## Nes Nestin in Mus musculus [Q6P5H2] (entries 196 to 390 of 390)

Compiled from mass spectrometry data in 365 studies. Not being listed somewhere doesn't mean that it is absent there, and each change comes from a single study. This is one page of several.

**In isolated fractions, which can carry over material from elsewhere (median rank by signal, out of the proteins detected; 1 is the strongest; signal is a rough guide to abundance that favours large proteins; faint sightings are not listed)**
- embryonic stem cells, nucleus  rank 980 of 4900 (2 studies, 720 to 1200)
- embryonic fibroblasts, membranes  rank 880 of 3700 (1 study)
- cancer-associated fibroblasts, culture medium  rank 860 of 3400 (1 study)
- C2C12 cells, cytoplasm  rank 1400 of 6900 (1 study)
- small intestinal epithelial cells, cytosol  rank 1400 of 4900 (1 study)
- brain microvessels, microvascular fragments  rank 1900 of 9100 (1 study)
- gonadal white adipocytes, culture medium  rank 1700 of 6900 (1 study)
- heart, membranes  rank 1500 of 4900 (1 study)
- kidney, nuclear extract  rank 2000 of 7200 (1 study)

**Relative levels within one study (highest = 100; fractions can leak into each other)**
- podocytes 100, mesangial cells 17, glomerular endothelial cells 5
- kidney 100, brain 39, liver 32
- cultured microglia 100, microglia 3
- kidney 100, liver 56, brain 55
- lung 100, kidney 74, heart 62, subcutaneous white adipose tissue 59, down to brain 21
- sciatic nerve 100, dorsal root ganglion 21, paw skin 3, dorsal spinal cord 3
- fractions of neural stem cells: cytosol 100, whole 62, nucleus 39

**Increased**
- LmnaG609G/G609G progeria (Mmp13+/+) vs wild type, in aortic arch of 10-week-old mice (formalin-fixed, paraffin-embedded): 1.9x (n=5)
- high-fat diet vs normal chow diet, in interscapular brown adipose tissue of mice: 1.6x (n=4)
- myotubes (72-96 h of differentiation) vs myoblasts (0-24 h of differentiation), in C2C12 mouse myoblast cultures: 2.4x (n=2)
- CYLD-deficient vs wild-type, day 3 of reprogramming, in mouse embryonic fibroblasts and early iPSC colonies during reprogramming with Yamanaka factors: 2.2x (n=3)
- CYLD-deficient vs wild-type, day 4 of reprogramming, in mouse embryonic fibroblasts and early iPSC colonies during reprogramming with Yamanaka factors: 1.6x (n=3)
- 72 h of epiblast-like cell induction vs untreated, in mouse embryonic stem cells (E14TG2a) differentiated towards epiblast-like cells: 8.2x (n=4)
- serum/LIF steady state vs 2iL ground state, in mouse E14Tg2a embryonic stem cells: 2.7x (n=3)
- 2i + LIF medium vs serum + LIF medium, in 46C mouse embryonic stem cells: 1.8x (n=2)
- 8 weeks high-fat diet vs 8 weeks regular chow, in epididymal visceral white adipose tissue of mice: 18x (n=5)
- 4 weeks high-fat diet then 4 weeks chow vs 8 weeks regular chow, in epididymal visceral white adipose tissue of mice: 11x (n=5)
- COX10 knockout vs wild type, in gastrocnemius muscle of adult male mice: 2.1x (n=3)
- medium from Atg7 knockout adipocytes vs medium from wild type adipocytes, both on high-fat diet, in medium conditioned for 24 h by gonadal white adipose tissue adipocytes from high-fat-diet-fed mice: 1.6x (n=4)
- transverse aortic constriction (7 days) vs sham surgery (7 days), in heart tissue of adult mice: 1.6x (n=4)
- AAV wild-type Rbm20 vs PBS, in wild-type mice, in hearts of mice: 1.3x (n=4)
- pilocarpine-induced status epilepticus vs mock treatment, both 24 h after, diazepam given to both, in hippocampus of adult male C57BL/6N mice: 1.7x (n=4)
- Kras G12D induction (doxycycline 24 h) vs uninduced, in organic phase (non-RNA-bound) protein fraction (OOPS) of mouse iKras pancreatic ductal adenocarcinoma cells: 1.8x (n=8)
- Kras G12D induction (doxycycline 24 h) vs uninduced, in mouse iKras pancreatic ductal adenocarcinoma cells: 2x (n=2)
- high-fat diet-induced obesity vs chow-fed control, in inguinal white adipose tissue of adult male C57BL/6J mice: 3x (n=5)
- unilateral ureteral obstruction vs sham operation, in kidney of adult mice: quantified only in UUO (n=5)
- ethanol vs untreated, in wild-type cells, in mouse kidney medullary (KM) cells: 3.6x (n=3)
- postnatal day 30 vs postnatal day 1, wild type, in whole lenses of postnatal day 30 C57BL/6J mice vs whole lenses of postnatal day 1 C57BL/6J mice: 1.4x (n=3)
- CDAHFD vs regular chow, in liver of mice: 1.7x (n=6)
- CGI-58 ASO vs control ASO, both on CDAHFD, in liver of mice fed a choline-deficient, L-amino acid-defined, high-fat diet: 1.9x (n=6)
- CCl4 vs olive oil control, in liver of male C57BL/6 mice: 2.3x (n=3)
- cerulein-induced acute pancreatitis vs sham, in pancreas of mice: 3.1x (n=6)
- beta-cell Vps41 knockout vs floxed control, in pancreatic islets of female mice: 2.1x (n=3)
- ERK inhibitor (24 h) vs DMSO, in primary myoblasts isolated from mouse gastrocnemius muscle and expanded in culture: 2.9x (n=3)
- Oat knockout vs heterozygous, in retina of Oat mutant mouse line: 1.9x (n=4)
- Pkp2 conditional knockout vs control, in right ventricle of mice: 1.5x (n=5)
- high-fat diet, L-NAME and chronic hypoxia vs standard chow diet, in right ventricle of adult mice: 1.6x (n=4)
- chronic hypoxia vs standard chow diet (normoxia), in right ventricle of adult mice: 1.9x (n=4)
- homozygous R349P desmin knock-in vs wild type, type I fibers, in laser-microdissected type I fibers of soleus and tibialis anterior muscle from mice: quantified only in HOM type I (n=3)
- smooth muscle-specific LRP1 knockout vs wild type, in superior mesenteric artery of 14-week-old mice: 2x (n=4)
- HDAC1 knockout vs wild type, under classical Th2 polarisation, in in vitro polarised CD4+ T cells from spleen and lymph nodes of mice: 2.5x (n=4)
- exercise training vs sedentary, in triceps muscle of mice: 4.4x (n=5)

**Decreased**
- trametinib plus nintedanib (3 days) vs untreated, in secreted proteins in concentrated culture supernatant of mouse 9091 pancreatic cancer cells: 6x (n=3)
- trametinib plus nintedanib (7 days) vs untreated, in secreted proteins in concentrated culture supernatant of mouse 9091 pancreatic cancer cells: 9.1x (n=3)
- Eif4a1 knockout vs wild type, in splenic B cells from Cd23-cre mice activated for 24 h on CD40L-expressing feeder cells with IL-4: 2.8x (n=3)
- high-fat diet vs normal chow diet, in aorta arch of adult male Ldlr-/- mice: 1.6x (n=5)
- 4 weeks vs 1 week of age, in brain of C57BL/6J mice: 4.4x (n=9)
- Zbed6 knockout vs wild type, in C2C12 mouse myoblast cells: 1.8x
- ZNG1 mutant vs wild type, both with Beng50, in cultured mouse cells with mutant ZNG1 vs cultured mouse cells with wild-type ZNG1: 3.3x (n=4)
- oxaliplatin (50 uM, 48 h) vs vehicle, in cultured dorsal root ganglion explants of adult wild-type mice: 2.8x (n=4)
- oxaliplatin (25 uM, 48 h) vs vehicle, in cultured dorsal root ganglion explants of adult wild-type mice: 2.2x (n=4)
- day 3 vs day 0 of reprogramming, wild-type, in mouse embryonic fibroblasts and early iPSC colonies during reprogramming with Yamanaka factors: 2.5x (n=3)
- day 3 vs day 0 of reprogramming, CYLD-deficient, in mouse embryonic fibroblasts and early iPSC colonies during reprogramming with Yamanaka factors: 2.3x (n=3)
- hypoxia (2% O2, 7 days) vs normoxia (20% O2), in mouse E14 embryonic stem cells cultured without feeders: 1.9x (n=2)
- 48 h vs 0 h, in mouse embryonic stem cell-derived gastruloids: 1.6x (n=3)
- 4 weeks vs 1 week of age, in kidney of C57BL/6J mice: 2.3x (n=10)
- Slc33a1 knockout with empty vector vs Slc33a1 cDNA add-back, in Slc33a1 knockout KPK mouse lung cancer cells: 1.7x (n=3)
- postnatal day 1 vs embryonic day 15.5, wild type, in whole lenses of postnatal day 1 C57BL/6J mice vs whole lenses of embryonic day 15.5 C57BL/6J mice: 2.2x (n=3)
- NPLC0393 vs no NPLC0393, both with CCl4, in liver of male C57BL/6 mice: 1.8x (n=3)
- 4 weeks vs 1 week of age, in liver of C57BL/6J mice: 2.3x (n=10)
- 450 mOsm/l medium vs 350 mOsm/l control, both at 37 °C, in quiescent primary lung fibroblasts from mice, grown to confluence in culture: 1.3x (n=2)
- Ndufs4 knockout vs non-targeting control, in allograft tumors of mouse melanoma cells grown in C57BL/6 mice: 1.9x (n=4)
- E15.5 vs E14, in neocortex lysate of CD-1 mice: 1.7x (n=3)
- P0 vs E17, in neocortex lysate of CD-1 mice: 1.7x (n=3)
- Mettl9 knockout vs wild type, in neural stem cells differentiated in culture from mouse E14 embryonic stem cells: 2x (n=3)
- 24 h 2D culture of primary hepatocytes vs whole liver, in primary hepatocytes isolated from liver of adult male C57BL/6NTac mice and 2D-cultured vs liver of adult male C57BL/6NTac mice: quantified only in Liver (n=8)
- round spermatids vs late diplotene spermatocytes, in sorted male germ cells from mouse testis: 2x (n=3)
- 4 weeks vs 1 week of age, in spleen of C57BL/6J mice: 1.8x (n=10)

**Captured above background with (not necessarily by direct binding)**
- anti-DDX41 pull-down from wild-type vs IgG control pull-down, in anti-DDX41 or IgG immunoprecipitates from mouse retina: quantified only in WT DDX41 IP (n=4)
- R3 peptide pull-down vs A3 control peptide pull-down, in pull-downs with biotinylated peptides from sciatic nerve axoplasm of mice: quantified only in R3 peptide (n=3)
- R4 peptide pull-down vs N4 control peptide pull-down, in pull-downs with biotinylated peptides from sciatic nerve axoplasm of mice: quantified only in R4 peptide (n=3)
- Anxa1-Cre APEX2 pull-down vs Cre-negative control, Lrrk2 G2019S vehicle, in streptavidin pull-downs of APEX2-biotinylated proteins from the striatum of adult mice with Anxa1-Cre-targeted dopamine axons: 56x (n=3)

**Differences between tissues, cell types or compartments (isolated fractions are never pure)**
- brain capillary fraction vs whole brain lysate, in Mus musculus: 3.8x higher (n=4)
- isolated brain endothelial cells vs full brain tissue, in Mus musculus: 1100x higher (n=4)
- dorsal spinal cord vs dorsal root ganglia, in Mus musculus: 6.6x lower (n=6)
- BFP-positive vs reporter-negative cells, in FACS-sorted cells from mouse embryonic stem cell-derived gastruloids: 26x lower (n=3)
- kidney vs brain, in Mus musculus: 2.6x higher (n=2)
- kidney vs brain, in Mus musculus: 1.8x higher (n=2)
- kidney vs liver, ZT4, in Mus musculus nuclear extract: 4.8x higher (n=3)
- kidney vs liver, ZT7, in Mus musculus nuclear extract: 4.4x higher (n=3)
- lung vs liver, ZT7, in Mus musculus nuclear extract: 8.9x higher (n=3)
- lung vs liver, ZT10, in Mus musculus nuclear extract: 14x higher (n=3)
- mesangial cells vs endothelial cells, in Mus musculus: 2.6x higher (n=5)
- nucleus vs whole cell input, in mouse neural stem cells: 1.6x lower (n=4)
- nucleus vs cytosol, in mouse neural stem cells: 2.4x lower (n=4)
- podocytes vs endothelial cells, in Mus musculus: 18x higher (n=5)

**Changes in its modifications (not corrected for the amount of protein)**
- S1021 phosphorylation (Q6P5H2): Fgfr2 lacking exon 18 overexpression vs GFP, in mouse NMuMG mammary epithelial cells stably expressing the indicated construct: 2.5x higher (n=4)
- S1021 phosphorylation (Q6P5H2): Fgfr2 lacking exon 18 vs full-length Fgfr2, in mouse NMuMG mammary epithelial cells stably expressing the indicated construct: quantified only in Fgfr2-dE18 (n=4)
- S1021 phosphorylation (Q6P5H2): Fgfr2 lacking exon 18 fused to Bicc1 vs full-length Fgfr2 fused to Bicc1, in mouse NMuMG mammary epithelial cells stably expressing the indicated construct: 2.1x higher (n=3)
- S1084 phosphorylation (Q6P5H2): human ULK1 re-expression vs vector control, both starved in HBSS, in ULK1/ULK2 double knockout mouse embryonic fibroblasts: 17x higher (n=5)
- S1188 phosphorylation (Q6P5H2): HBSS starvation (1 h) vs fed DMEM, in ULK1-re-expressing cells, in ULK1/ULK2 double knockout mouse embryonic fibroblasts: 2.1x higher (n=5)
- S1227 phosphorylation (Q6P5H2): human ULK1 re-expression vs vector control, both starved in HBSS, in ULK1/ULK2 double knockout mouse embryonic fibroblasts: 8.6x higher (n=5)
- S1229 phosphorylation (Q6P5H2): human ULK1 re-expression vs vector control, both starved in HBSS, in ULK1/ULK2 double knockout mouse embryonic fibroblasts: 3.2x higher (n=5)
- S1481 phosphorylation (Q6P5H2): HBSS starvation (1 h) vs fed DMEM, in ULK1-re-expressing cells, in ULK1/ULK2 double knockout mouse embryonic fibroblasts: 2x higher (n=5)
- S1481 phosphorylation (Q6P5H2): Fgfr2 lacking exon 18 vs full-length Fgfr2, in mouse NMuMG mammary epithelial cells stably expressing the indicated construct: quantified only in Fgfr2-dE18 (n=4)
- S1481 phosphorylation (Q6P5H2): Fgfr2 lacking exon 18 fused to Bicc1 vs full-length Fgfr2 fused to Bicc1, in mouse NMuMG mammary epithelial cells stably expressing the indicated construct: 2.9x higher (n=3)
- S1541 phosphorylation (Q6P5H2): Fgfr2 lacking exon 18 overexpression vs GFP, in mouse NMuMG mammary epithelial cells stably expressing the indicated construct: 4x higher (n=4)
- S1565 phosphorylation (Q6P5H2): Fgfr2 lacking exon 18 overexpression vs GFP, in mouse NMuMG mammary epithelial cells stably expressing the indicated construct: 3.2x higher (n=4)
- S1565 phosphorylation (Q6P5H2): Fgfr2 lacking exon 18 vs full-length Fgfr2, in mouse NMuMG mammary epithelial cells stably expressing the indicated construct: 2.1x higher (n=4)
- S1565 phosphorylation (Q6P5H2): Fgfr2 lacking exon 18 fused to Bicc1 vs full-length Fgfr2 fused to Bicc1, in mouse NMuMG mammary epithelial cells stably expressing the indicated construct: 2.3x higher (n=3)
- S169 phosphorylation (Q6P5H2): HBSS starvation (1 h) vs fed DMEM, in ULK1-re-expressing cells, in ULK1/ULK2 double knockout mouse embryonic fibroblasts: 2.4x higher (n=5)
- S169 phosphorylation (Q6P5H2): 450 mOsm/l medium vs 350 mOsm/l control, both at 37 °C, in quiescent primary lung fibroblasts from mice, grown to confluence in culture: 1.9x lower (n=2)
- S169 phosphorylation (Q6P5H2): 32 °C vs 37 °C, both in 350 mOsm/l medium, in quiescent primary lung fibroblasts from mice, grown to confluence in culture: 1.8x lower (n=2)
- S169 phosphorylation (Q6P5H2): full-length Fgfr2 overexpression vs GFP, in mouse NMuMG mammary epithelial cells stably expressing the indicated construct: 1.6x higher (n=4)
- S169 phosphorylation (Q6P5H2): Fgfr2 lacking exon 18 overexpression vs GFP, in mouse NMuMG mammary epithelial cells stably expressing the indicated construct: 3.4x higher (n=4)
- S169 phosphorylation (Q6P5H2): Fgfr2 lacking exon 18 vs full-length Fgfr2, in mouse NMuMG mammary epithelial cells stably expressing the indicated construct: 2.2x higher (n=4)
- S169 phosphorylation (Q6P5H2): Fgfr2 lacking exon 18 fused to Bicc1 vs full-length Fgfr2 fused to Bicc1, in mouse NMuMG mammary epithelial cells stably expressing the indicated construct: 2.5x higher (n=3)
- S1837 phosphorylation (Q6P5H2): TNF vs untreated, both insulin-stimulated, in mouse 3T3-L1 adipocytes differentiated in culture: 3.7x higher (n=4)
- S1837 phosphorylation (Q6P5H2): TNF vs untreated, both unstimulated, in mouse 3T3-L1 adipocytes differentiated in culture: 3.4x higher (n=4)
- S1837 phosphorylation (Q6P5H2): pilocarpine-induced status epilepticus vs mock treatment, both 24 h after, diazepam given to both, in hippocampus of adult male C57BL/6N mice: 2.4x higher (n=4)
- S1837 phosphorylation (Q6P5H2): 450 mOsm/l medium vs 350 mOsm/l control, both at 37 °C, in quiescent primary lung fibroblasts from mice, grown to confluence in culture: 1.3x lower (n=2)
- S1837 phosphorylation (Q6P5H2): p38a deletion (4-hydroxytamoxifen) vs ethanol vehicle, in mouse mammary tumour cells with a conditional p38a (Mapk14) allele, SILAC-labelled cultures, phosphopeptide-enriched: 1.7x higher (n=7)
- S1837 phosphorylation (Q6P5H2): Fgfr2 lacking exon 18 overexpression vs GFP, in mouse NMuMG mammary epithelial cells stably expressing the indicated construct: 3.6x higher (n=4)
- S1837 phosphorylation (Q6P5H2): Fgfr2 lacking exon 18 vs full-length Fgfr2, in mouse NMuMG mammary epithelial cells stably expressing the indicated construct: 2.4x higher (n=4)
- S1837 phosphorylation (Q6P5H2): Fgfr2 lacking exon 18 fused to Bicc1 vs full-length Fgfr2 fused to Bicc1, in mouse NMuMG mammary epithelial cells stably expressing the indicated construct: 2.8x higher (n=3)
- S235 phosphorylation (Q6P5H2): HBSS starvation (1 h) vs fed DMEM, in ULK1-re-expressing cells, in ULK1/ULK2 double knockout mouse embryonic fibroblasts: 1.7x higher (n=5)
- S353 phosphorylation (Q6P5H2): Fgfr2 lacking exon 18 overexpression vs GFP, in mouse NMuMG mammary epithelial cells stably expressing the indicated construct: 4.5x higher (n=4)
- S353 phosphorylation (Q6P5H2): Fgfr2 lacking exon 18 vs full-length Fgfr2, in mouse NMuMG mammary epithelial cells stably expressing the indicated construct: 3x higher (n=4)
- S353 phosphorylation (Q6P5H2): Fgfr2 lacking exon 18 fused to Bicc1 vs full-length Fgfr2 fused to Bicc1, in mouse NMuMG mammary epithelial cells stably expressing the indicated construct: 2.8x higher (n=3)
- S565 phosphorylation (Q6P5H2): 72 h of epiblast-like cell induction vs untreated, in mouse embryonic stem cells (E14TG2a) differentiated towards epiblast-like cells: 6.3x higher (n=4)
- S570 phosphorylation (Q6P5H2): 450 mOsm/l medium vs 350 mOsm/l control, both at 37 °C, in quiescent primary lung fibroblasts from mice, grown to confluence in culture: 2x lower (n=2)
- S570 phosphorylation (Q6P5H2): 32 °C vs 37 °C, both in 350 mOsm/l medium, in quiescent primary lung fibroblasts from mice, grown to confluence in culture: 2x lower (n=2)
- S623 phosphorylation (Q6P5H2): HBSS starvation (1 h) vs fed DMEM, in ULK1-re-expressing cells, in ULK1/ULK2 double knockout mouse embryonic fibroblasts: 1.6x higher (n=5)
- S623 phosphorylation (Q6P5H2): 450 mOsm/l medium vs 350 mOsm/l control, both at 37 °C, in quiescent primary lung fibroblasts from mice, grown to confluence in culture: 1.4x lower (n=2)
- S623 phosphorylation (Q6P5H2): 32 °C vs 37 °C, both in 350 mOsm/l medium, in quiescent primary lung fibroblasts from mice, grown to confluence in culture: 1.8x lower (n=2)
- S623 phosphorylation (Q6P5H2): Fgfr2 lacking exon 18 overexpression vs GFP, in mouse NMuMG mammary epithelial cells stably expressing the indicated construct: 4.6x higher (n=4)
- S623 phosphorylation (Q6P5H2): Fgfr2 lacking exon 18 vs full-length Fgfr2, in mouse NMuMG mammary epithelial cells stably expressing the indicated construct: 2.7x higher (n=4)
- S644 phosphorylation (Q6P5H2): human ULK1 re-expression vs vector control, both starved in HBSS, in ULK1/ULK2 double knockout mouse embryonic fibroblasts: 9.5x higher (n=5)
- S688 phosphorylation (Q6P5H2): HBSS starvation (1 h) vs fed DMEM, in ULK1-re-expressing cells, in ULK1/ULK2 double knockout mouse embryonic fibroblasts: 2.3x higher (n=5)
- S688 phosphorylation (Q6P5H2): 72 h of epiblast-like cell induction vs untreated, in mouse embryonic stem cells (E14TG2a) differentiated towards epiblast-like cells: 4x higher (n=4)
- S688 phosphorylation (Q6P5H2): 450 mOsm/l medium vs 350 mOsm/l control, both at 37 °C, in quiescent primary lung fibroblasts from mice, grown to confluence in culture: 1.7x lower (n=2)
- S688 phosphorylation (Q6P5H2): 32 °C vs 37 °C, both in 350 mOsm/l medium, in quiescent primary lung fibroblasts from mice, grown to confluence in culture: 1.5x lower (n=2)
- S688 phosphorylation (Q6P5H2): p38a deletion (4-hydroxytamoxifen) vs ethanol vehicle, in mouse mammary tumour cells with a conditional p38a (Mapk14) allele, SILAC-labelled cultures, phosphopeptide-enriched: 2.4x higher (n=7)
- S688 phosphorylation (Q6P5H2): Fgfr2 lacking exon 18 overexpression vs GFP, in mouse NMuMG mammary epithelial cells stably expressing the indicated construct: 3.5x higher (n=4)
- S688 phosphorylation (Q6P5H2): Fgfr2 lacking exon 18 vs full-length Fgfr2, in mouse NMuMG mammary epithelial cells stably expressing the indicated construct: 2.4x higher (n=4)
- S688 phosphorylation (Q6P5H2): Fgfr2 lacking exon 18 fused to Bicc1 vs full-length Fgfr2 fused to Bicc1, in mouse NMuMG mammary epithelial cells stably expressing the indicated construct: 3.4x higher (n=3)
- S728 phosphorylation (Q6P5H2): enalapril and metoprolol vs saline, in sham-operated mice, in left ventricle tissue of adult mice: 2.5x lower (n=6)
- S728 phosphorylation (Q6P5H2): 450 mOsm/l medium vs 350 mOsm/l control, both at 37 °C, in quiescent primary lung fibroblasts from mice, grown to confluence in culture: 1.8x lower (n=2)
- S728 phosphorylation (Q6P5H2): 32 °C vs 37 °C, both in 350 mOsm/l medium, in quiescent primary lung fibroblasts from mice, grown to confluence in culture: 2.1x lower (n=2)
- S728 phosphorylation (Q6P5H2): p38a deletion (4-hydroxytamoxifen) vs ethanol vehicle, in mouse mammary tumour cells with a conditional p38a (Mapk14) allele, SILAC-labelled cultures, phosphopeptide-enriched: 2x higher (n=7)
- S731 phosphorylation (Q6P5H2): HBSS starvation (1 h) vs fed DMEM, in ULK1-re-expressing cells, in ULK1/ULK2 double knockout mouse embryonic fibroblasts: 2x higher (n=5)
- S731 phosphorylation (Q6P5H2): enalapril and metoprolol vs saline, in sham-operated mice, in left ventricle tissue of adult mice: 1.7x lower (n=6)
- S731 phosphorylation (Q6P5H2): pilocarpine-induced status epilepticus vs mock treatment, both 4 h after, diazepam given to both, in hippocampus of adult male C57BL/6N mice: 2x higher (n=4)
- S731 phosphorylation (Q6P5H2): pilocarpine-induced status epilepticus vs mock treatment, both 24 h after, diazepam given to both, in hippocampus of adult male C57BL/6N mice: 1.9x higher (n=4)
- S731 phosphorylation (Q6P5H2): 450 mOsm/l medium vs 350 mOsm/l control, both at 37 °C, in quiescent primary lung fibroblasts from mice, grown to confluence in culture: 1.8x lower (n=2)
- S731 phosphorylation (Q6P5H2): 32 °C vs 37 °C, both in 350 mOsm/l medium, in quiescent primary lung fibroblasts from mice, grown to confluence in culture: 1.3x lower (n=2)
- S731 phosphorylation (Q6P5H2): p38a deletion (4-hydroxytamoxifen) vs ethanol vehicle, in mouse mammary tumour cells with a conditional p38a (Mapk14) allele, SILAC-labelled cultures, phosphopeptide-enriched: 2.1x higher (n=7)
- S731 phosphorylation (Q6P5H2): full-length Fgfr2 overexpression vs GFP, in mouse NMuMG mammary epithelial cells stably expressing the indicated construct: 1.6x higher (n=4)
- S731 phosphorylation (Q6P5H2): Fgfr2 lacking exon 18 overexpression vs GFP, in mouse NMuMG mammary epithelial cells stably expressing the indicated construct: 5.3x higher (n=4)
- S731 phosphorylation (Q6P5H2): Fgfr2 lacking exon 18 vs full-length Fgfr2, in mouse NMuMG mammary epithelial cells stably expressing the indicated construct: 3.1x higher (n=4)
- S731 phosphorylation (Q6P5H2): Fgfr2 lacking exon 18 fused to Bicc1 vs full-length Fgfr2 fused to Bicc1, in mouse NMuMG mammary epithelial cells stably expressing the indicated construct: 4.1x higher (n=3)
- S813 phosphorylation (Q6P5H2): HBSS starvation (1 h) vs fed DMEM, in ULK1-re-expressing cells, in ULK1/ULK2 double knockout mouse embryonic fibroblasts: 1.8x higher (n=5)
- S813 phosphorylation (Q6P5H2): p38a deletion (4-hydroxytamoxifen) vs ethanol vehicle, in mouse mammary tumour cells with a conditional p38a (Mapk14) allele, SILAC-labelled cultures, phosphopeptide-enriched: 3x higher (n=7)
- S813 and/or S816 phosphorylation (Q6P5H2): Fgfr2 lacking exon 18 overexpression vs GFP, in mouse NMuMG mammary epithelial cells stably expressing the indicated construct: 2.3x higher (n=4)
- S813 and/or S816 phosphorylation (Q6P5H2): Fgfr2 lacking exon 18 vs full-length Fgfr2, in mouse NMuMG mammary epithelial cells stably expressing the indicated construct: 2x higher (n=4)
- S813 and/or S816 phosphorylation (Q6P5H2): Fgfr2 lacking exon 18 fused to Bicc1 vs full-length Fgfr2 fused to Bicc1, in mouse NMuMG mammary epithelial cells stably expressing the indicated construct: 2.1x higher (n=3)
- S816 phosphorylation (Q6P5H2): p38a deletion (4-hydroxytamoxifen) vs ethanol vehicle, in mouse mammary tumour cells with a conditional p38a (Mapk14) allele, SILAC-labelled cultures, phosphopeptide-enriched: 2.5x higher (n=7)
- S816 and/or S819 phosphorylation (Q6P5H2): 32 °C vs 37 °C, both in 350 mOsm/l medium, in quiescent primary lung fibroblasts from mice, grown to confluence in culture: 1.6x lower (n=2)
- S819 phosphorylation (Q6P5H2): HBSS starvation (1 h) vs fed DMEM, in ULK1-re-expressing cells, in ULK1/ULK2 double knockout mouse embryonic fibroblasts: 2.4x higher (n=5)
- S819 phosphorylation (Q6P5H2): pilocarpine-induced status epilepticus vs mock treatment, both 4 h after, diazepam given to both, in hippocampus of adult male C57BL/6N mice: 3.1x higher (n=4)
- S819 phosphorylation (Q6P5H2): p38a deletion (4-hydroxytamoxifen) vs ethanol vehicle, in mouse mammary tumour cells with a conditional p38a (Mapk14) allele, SILAC-labelled cultures, phosphopeptide-enriched: 3.6x higher (n=7)
- S819 phosphorylation (Q6P5H2): Fgfr2 lacking exon 18 fused to Bicc1 vs full-length Fgfr2 fused to Bicc1, in mouse NMuMG mammary epithelial cells stably expressing the indicated construct: 3.8x higher (n=3)
- S886 phosphorylation (Q6P5H2): pilocarpine-induced status epilepticus vs mock treatment, both 24 h after, diazepam given to both, in hippocampus of adult male C57BL/6N mice: 4.3x higher (n=4)
- S886 phosphorylation (Q6P5H2): p38a deletion (4-hydroxytamoxifen) vs ethanol vehicle, in mouse mammary tumour cells with a conditional p38a (Mapk14) allele, SILAC-labelled cultures, phosphopeptide-enriched: 2.3x higher (n=7)
- S894 phosphorylation (Q6P5H2): pilocarpine-induced status epilepticus vs mock treatment, both 4 h after, diazepam given to both, in hippocampus of adult male C57BL/6N mice: 2.1x higher (n=4)
- S894 phosphorylation (Q6P5H2): pilocarpine-induced status epilepticus vs mock treatment, both 24 h after, diazepam given to both, in hippocampus of adult male C57BL/6N mice: 4.9x higher (n=4)
- S894 phosphorylation (Q6P5H2): 450 mOsm/l medium vs 350 mOsm/l control, both at 37 °C, in quiescent primary lung fibroblasts from mice, grown to confluence in culture: 1.9x lower (n=2)
- S894 phosphorylation (Q6P5H2): p38a deletion (4-hydroxytamoxifen) vs ethanol vehicle, in mouse mammary tumour cells with a conditional p38a (Mapk14) allele, SILAC-labelled cultures, phosphopeptide-enriched: 2.2x higher (n=7)
- S894 phosphorylation (Q6P5H2): apoE4 vs apoE3 expression, in isogenic mouse Neuro-2a cells expressing human apoE: 3.9x higher (n=3)
- S894 phosphorylation (Q6P5H2): BVD-523 vs no inhibitor, Erk1 R84S, day 3, in mouse NIH3T3 cell clones stably expressing human Erk1: 6.9x lower (n=3)
- S894 phosphorylation (Q6P5H2): full-length Fgfr2 overexpression vs GFP, in mouse NMuMG mammary epithelial cells stably expressing the indicated construct: 1.7x higher (n=4)
- S894 phosphorylation (Q6P5H2): Fgfr2 lacking exon 18 overexpression vs GFP, in mouse NMuMG mammary epithelial cells stably expressing the indicated construct: 6.5x higher (n=4)
- S894 phosphorylation (Q6P5H2): Fgfr2 lacking exon 18 vs full-length Fgfr2, in mouse NMuMG mammary epithelial cells stably expressing the indicated construct: 3.8x higher (n=4)
- S894 phosphorylation (Q6P5H2): Fgfr2 lacking exon 18 fused to Bicc1 vs full-length Fgfr2 fused to Bicc1, in mouse NMuMG mammary epithelial cells stably expressing the indicated construct: 2.9x higher (n=3)
- S919 phosphorylation (Q6P5H2): human ULK1 re-expression vs vector control, both starved in HBSS, in ULK1/ULK2 double knockout mouse embryonic fibroblasts: 4.5x higher (n=5)
- S963 phosphorylation (Q6P5H2): HBSS starvation (1 h) vs fed DMEM, in ULK1-re-expressing cells, in ULK1/ULK2 double knockout mouse embryonic fibroblasts: 2.5x higher (n=5)
- S963 phosphorylation (Q6P5H2): 450 mOsm/l medium vs 350 mOsm/l control, both at 37 °C, in quiescent primary lung fibroblasts from mice, grown to confluence in culture: 1.6x lower (n=2)
- S963 phosphorylation (Q6P5H2): full-length Fgfr2 overexpression vs GFP, in mouse NMuMG mammary epithelial cells stably expressing the indicated construct: 1.7x higher (n=4)
- S963 phosphorylation (Q6P5H2): Fgfr2 lacking exon 18 overexpression vs GFP, in mouse NMuMG mammary epithelial cells stably expressing the indicated construct: 4x higher (n=4)
- S963 phosphorylation (Q6P5H2): Fgfr2 lacking exon 18 vs full-length Fgfr2, in mouse NMuMG mammary epithelial cells stably expressing the indicated construct: 2.3x higher (n=4)
- S963 phosphorylation (Q6P5H2): Fgfr2 lacking exon 18 fused to Bicc1 vs full-length Fgfr2 fused to Bicc1, in mouse NMuMG mammary epithelial cells stably expressing the indicated construct: 3.1x higher (n=3)
- S977 phosphorylation (Q6P5H2): human ULK1 re-expression vs vector control, both starved in HBSS, in ULK1/ULK2 double knockout mouse embryonic fibroblasts: 13x higher (n=5)
- S977 phosphorylation (Q6P5H2): wild-type ULK1 vs kinase-dead ULK1, in mouse embryonic fibroblast lysate immobilized on beads, on-bead in vitro kinase assay: 15x higher (n=3)
- S977 phosphorylation (Q6P5H2): 24 h of epiblast-like cell induction vs untreated, in mouse embryonic stem cells (E14TG2a) differentiated towards epiblast-like cells: 2.9x lower (n=4)
- S977 phosphorylation (Q6P5H2): 72 h of epiblast-like cell induction vs untreated, in mouse embryonic stem cells (E14TG2a) differentiated towards epiblast-like cells: 2x lower (n=4)
- T158 phosphorylation (Q6P5H2): HBSS starvation (1 h) vs fed DMEM, in ULK1-re-expressing cells, in ULK1/ULK2 double knockout mouse embryonic fibroblasts: 1.7x higher (n=5)